Small ribosomal subunit protein mS34 (Mrps34) in Mus musculus [Q9JIK9] (entries 1 to 155 of 311)

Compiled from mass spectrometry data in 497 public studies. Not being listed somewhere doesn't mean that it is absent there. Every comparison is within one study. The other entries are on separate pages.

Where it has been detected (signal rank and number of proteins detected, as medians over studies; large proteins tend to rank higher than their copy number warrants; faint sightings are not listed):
- intestinal crypts: #580 of 4100 (1 study)
- hepatoma cells: #850 of 8600 (1 study)
- intestinal epithelial cells: #830 of 7300 (1 study)
- hippocampal neurons: #980 of 8000 (1 study)
- J774A.1 cells: #860 of 5900 (1 study)
- cancer-associated fibroblasts: #870 of 5500 (1 study)
- RAW264.7 cells: #880 of 5300 (3 studies, 800 to 2700)
- BMA3.1A7 cells: #950 of 5500 (1 study)
- small intestine epithelium: #940 of 4900 (1 study)
- bone marrow inflammatory monocytes: #1100 of 6700 (1 study)
- adipose tissue: #1200 of 6500 (1 study)
- C2C12 myotubes: #880 of 3600 (3 studies, 680 to 1600)
- liver-recruited macrophages: #1000 of 4600 (1 study)
- hematopoietic progenitor cells: #1200 of 6600 (1 study)
- primary hepatocytes: #1100 of 4900 (2 studies, 870 to 1300)
- small cell lung cancer cells: #1200 of 5700 (1 study)
- Th2 cells: #1400 of 7200 (2 studies, 1000 to 1800)
- proximal colon: #1300 of 5900 (1 study)
- Neuro-2a cells: #1200 of 5200 (4 studies, 980 to 1400)
- intestinal organoids: #1200 of 4600 (3 studies, 810 to 1400)
- distal colon: #1400 of 6000 (1 study)
- brown adipose tissue: #1200 of 4500 (10 studies, middle half 1100 to 1400)
- pancreatic epithelial cells: #1300 of 5400 (1 study)
- primary neurons: #1800 of 9200 (1 study)
- ileum: #1400 of 6100 (1 study)
- right atrium: #1400 of 5500 (2 studies, 1000 to 1800)
- left atrium: #1400 of 5300 (2 studies, 1000 to 1700)
- primary myoblasts: #1400 of 5000 (2 studies, 1200 to 1500)
- mIMCD-3 cells: #1400 of 5100 (2 studies, 1300 to 1400)
- muscle stem cells: #1600 of 6900 (1 study)
- BV-2 cells: #1600 of 6200 (3 studies, 1100 to 1700)
- quadriceps muscle: #1400 of 4700 (2 studies, 1100 to 1700)
- immortalized bone marrow-derived macrophages: #1300 of 4400 (5 studies, 840 to 2200)
- heart infarct border zone: #1100 of 2900 (1 study)
- pancreatic cancer cells: #1700 of 7100 (1 study)
- LM3 cells: #1600 of 5800 (1 study)
- Y1 cells: #1200 of 3400 (1 study)
- right ventricle: #1500 of 4900 (3 studies, 1100 to 1500)
- kidney tubules: #1600 of 6100 (2 studies, 1600 to 1700)
- cardiomyocytes: #1300 of 3900 (2 studies, 750 to 1900)
- left ventricle: #1500 of 4800 (5 studies, 1100 to 1500)
- jejunum: #1900 of 7600 (2 studies, 1300 to 2400)
- Ba/F3 cells: #1600 of 5300 (2 studies, 1200 to 1900)
- soleus muscle: #1500 of 4900 (4 studies, 1400 to 2500)
- thymus: #1900 of 7800 (3 studies, 1900 to 2000)
- heart left ventricle: #1500 of 4600 (4 studies, 1000 to 2300)
- naive CD4+ T cells: #1500 of 4500 (1 study)
- IMG microglial cells: #2000 of 7700 (2 studies, 1800 to 2200)
- cerebellum: #1800 of 6300 (6 studies, 1500 to 2900)
- activated splenocytes: #1600 of 5000 (1 study)
- blastocyst: #1500 of 4400 (3 studies, 1200 to 2700)
- tibialis anterior muscle: #1300 of 3000 (1 study)
- kidney: #1700 of 5200 (21 studies, middle half 1500 to 2300)
- activated CD4+ T cells: #1600 of 4600 (2 studies, 1400 to 1800)
- oocytes: #1500 of 3900 (3 studies, 1300 to 2400)
- immortalized macrophages: #1400 of 3400 (2 studies, 1200 to 1600)
- colon epithelium (Mus musculus with Citrobacter rodentium): #1900 of 6300 (1 study)
- spinal cord neural stem cells: #1800 of 5400 (1 study)
- heart: #1500 of 3900 (27 studies, middle half 1300 to 1900)
- osteoclasts: #1400 of 3400 (1 study)
- colon epithelial cells: #1900 of 5800 (4 studies, 1300 to 2700)
- embryonic fibroblasts: #2000 of 6400 (21 studies, middle half 1500 to 2400)
- diaphragm: #2000 of 6100 (1 study)
- gastrocnemius muscle: #1500 of 3800 (4 studies, 850 to 2100)
- TtT/GF cells: #1100 of 2000 (1 study)
- liver: #1800 of 5100 (72 studies, middle half 1500 to 2300)
- kidney medullary cells: #1700 of 4200 (1 study)
- hepatocytes: #1600 of 3900 (5 studies, 610 to 3400)
- spermatogonia: #2000 of 5900 (2 studies, 1200 to 2800)
- Pfa1 embryonic fibroblasts: #1400 of 2800 (1 study)
- intestine: #2400 of 7800 (2 studies, 2000 to 2800)
- CD8+ T cells: #2200 of 6700 (12 studies, middle half 1700 to 2500)
- neuroblastoma tumor: #2500 of 8200 (2 studies, 2400 to 2500)
- glomerulus: #2000 of 5300 (2 studies, 1300 to 2600)
- CD4+ T cells: #2300 of 7100 (6 studies, 1700 to 4300)
- T cells: #2100 of 6100 (3 studies, 1600 to 2900)
- MEF cells: #2000 of 5100 (1 study)
- C2C12 cells: #2100 of 6100 (2 studies, 1200 to 3000)
- Purkinje cells: #1400 of 2600 (1 study)
- GT1-7 cells: #1800 of 4200 (1 study)
- reprogrammed hepatocytes: #1700 of 3800 (1 study)
- gastric epithelial cells: #1800 of 4400 (1 study)
- NIH-3T3 cells: #2000 of 5300 (6 studies, 1500 to 2900)
- pluripotent stem cells: #2300 of 7000 (1 study)
- triceps brachii muscle: #1300 of 2000 (1 study)
- CLU177 cells: #1800 of 4100 (1 study)
- CGR8 cells: #2200 of 6000 (1 study)
- colon: #2000 of 4800 (7 studies, 430 to 3000)
- pancreatic cancer organoids: #2000 of 5100 (1 study)
- cortical cultures: #1900 of 4200 (1 study)
- nucleus accumbens: #2100 of 5400 (1 study)
- fibroblasts: #2300 of 6400 (2 studies, 1900 to 2800)
- embryonic stem cells: #2100 of 5000 (24 studies, middle half 1500 to 2400)
- cortical cultures (Mus musculus with Human alphaherpesvirus 1): #1900 of 4100 (1 study)
- spleen: #2600 of 7800 (8 studies, middle half 2200 to 3100)
- spinal cord stem cell cultures: #2100 of 4900 (1 study)
- somites: #2600 of 7500 (1 study)
- stomach: #2600 of 7700 (3 studies, 2400 to 3300)
- skeletal muscle: #1900 of 3800 (9 studies, middle half 1300 to 2100)
- anterior presomitic mesoderm: #2600 of 7500 (1 study)
- gastruloids: #2200 of 5000 (1 study)
- MIN6 cells: #2300 of 5600 (2 studies, 1600 to 3000)
- AML12 cells: #2000 of 4100 (3 studies, 1500 to 2600)
- cecum: #2000 of 4200 (1 study)
- kidney glomerulus: #2900 of 8800 (1 study)
- large intestine: #2600 of 7300 (1 study)
- brainstem: #2200 of 5000 (2 studies, 1300 to 3100)
- LLC cells: #2300 of 5500 (1 study)
- blood progenitor cells: #2900 of 8300 (1 study)
- activated B cells: #2800 of 7800 (2 studies, 1800 to 3800)
- Hepa 1-6 cells: #2500 of 6100 (2 studies, 2400 to 2500)
- subcutaneous adipose tissue: #3000 of 8700 (1 study)
- lung adenocarcinoma cells: #2400 of 5500 (1 study)
- cardiac outflow tract: #2600 of 6200 (1 study)
- tail tendon: #1600 of 2300 (1 study)
- T-cell blasts: #2100 of 4100 (1 study)
- hippocampus: #2400 of 5500 (19 studies, middle half 2000 to 2900)
- cortical neurons: #2500 of 5800 (6 studies, 1700 to 4100)
- head: #2500 of 5800 (1 study)
- posterior presomitic mesoderm: #2900 of 7400 (1 study)
- colon (Mus musculus with Citrobacter rodentium): #2300 of 4700 (1 study)
- small intestine: #2600 of 6000 (2 studies, 2300 to 2900)
- hypothalamus: #2600 of 6200 (4 studies, 2500 to 2800)
- embryonic cerebral cortex: #2600 of 6200 (2 studies, 2600 to 2700)
- striatum: #2700 of 6500 (5 studies, 1500 to 4300)
- cerebral cortex: #2700 of 6300 (9 studies, middle half 1900 to 3000)
- bone marrow: #2900 of 7600 (2 studies, 2500 to 3400)
- cytotoxic T cells: #2800 of 6600 (5 studies, 2700 to 2900)
- Hoxb8 progenitor cells: #2400 of 4800 (1 study)
- cultured microglia: #2900 of 7000 (1 study)
- spinal cord: #2500 of 5300 (2 studies, 1900 to 3200)
- Paneth cells (Mus musculus with Salmonella enterica): #2400 of 4600 (1 study)
- Th17 cells: #2400 of 4600 (2 studies, 2200 to 2600)
- mini-oocytes: #2800 of 6000 (1 study)
- Paneth cells: #2400 of 4600 (1 study)
- visceral adipose tissue: #3300 of 8700 (1 study)
- round spermatids: #3000 of 7000 (1 study)
- spleen B cells: #2800 of 5900 (2 studies, 2600 to 2900)
- Pfa1 cells: #2300 of 4100 (1 study)
- alveolar macrophages: #2300 of 4000 (1 study)
- bEnd.3 cells: #2600 of 5300 (2 studies, 2000 to 3300)
- MII oocytes: #2600 of 5200 (2 studies, 2200 to 3000)
- lymph node fibroblastic reticular cells: #1900 of 2800 (1 study)
- ovary: #3000 of 6900 (2 studies, 2700 to 3300)
- marginal zone B cells: #2500 of 4900 (1 study)
- splenic marginal zone B cells: #2500 of 4900 (1 study)
- brain: #2800 of 6000 (26 studies, middle half 2500 to 3300)
- neural stem cells: #2300 of 4000 (3 studies, 1700 to 5100)
- spermatocytes: #3000 of 7000 (1 study)
- cultured hippocampal neurons: #2400 of 4400 (1 study)
- testis: #3200 of 7800 (4 studies, 2100 to 4300)
- macrophages: #2700 of 5500 (2 studies, 1800 to 3700)
- naive CD8+ T cells: #2400 of 4300 (1 study)
- pericytes: #2600 of 5000 (1 study)
- cortical neurons (Mus musculus with West Nile virus): #2600 of 4800 (1 study)